PSMB3 Proteasome subunit beta type-3, Bos taurus [P33672]

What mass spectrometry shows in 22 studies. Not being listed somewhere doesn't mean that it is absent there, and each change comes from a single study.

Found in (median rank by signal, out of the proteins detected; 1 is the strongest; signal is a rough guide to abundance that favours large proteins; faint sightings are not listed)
• submandibular gland: rank 150 of 3100 (1 study)
• liver: rank 120 of 720 (1 study)
• rumen wall: rank 220 of 560 (1 study)
• blood serum: rank 190 of 400 (1 study)
• sperm: rank 440 of 1700 (3 studies, 350 to 920)
• kidney: rank 850 of 5200 (1 study)
• anterior pituitary: rank 890 of 3800 (1 study)
• granulosa cells: rank 1000 of 4100 (1 study)
• milk somatic cells: rank 660 of 1500 (1 study)
• cumulus cells: rank 780 of 2100 (1 study)
• rumen epithelium: rank 1000 of 3000 (1 study)
• myoblasts: rank 1600 of 4800 (1 study)
• peripheral blood lymphocytes: rank 1000 of 1900 (1 study)
• 8-12 cell embryo: rank 990 of 1600 (1 study)
• blastocyst: rank 1200 of 2200 (2 studies, 1100 to 1200)
• arcuate nucleus: rank 1700 of 4300 (1 study)
• soft palate epithelial cells (Bos taurus with Foot-and-mouth disease virus): rank 1400 of 2400 (1 study)
• testis: rank 2000 of 4400 (1 study)

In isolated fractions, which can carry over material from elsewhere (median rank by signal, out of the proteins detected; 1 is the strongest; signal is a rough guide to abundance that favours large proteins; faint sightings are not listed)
• fetal bovine serum, small extracellular vesicles: rank 210 of 800 (1 study)
• lens cortex, insoluble fraction: rank 320 of 1200 (1 study)
• seminal plasma, extracellular vesicles: rank 450 of 1800 (1 study)

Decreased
• small extracellular vesicles isolated by ultracentrifugation from foetal bovine serum | heat inactivation after EV depletion vs no heat inactivation | 3.8-fold (n=3)

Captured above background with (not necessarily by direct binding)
• immunoprecipitates from bovine testis | anti-PA200 pull-down vs OX8 control antibody pull-down | 32-fold (n=4)
• immunoprecipitates from bovine testis | MCP21 (anti-alpha2) pull-down vs OX8 control antibody pull-down | 190-fold (n=4)
• immunoprecipitates from bovine testis | anti-alpha4s pull-down vs OX8 control antibody pull-down | 60-fold (n=4)

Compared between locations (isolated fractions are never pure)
• insoluble fraction of lens cortex fiber cells from bovine lenses | outer cortex region 1 vs outer cortex region 2 | 1.8-fold lower (n=4)
• insoluble fraction of lens cortex fiber cells from bovine lenses | outer cortex region 2 vs inner cortex | 1.6-fold lower (n=4)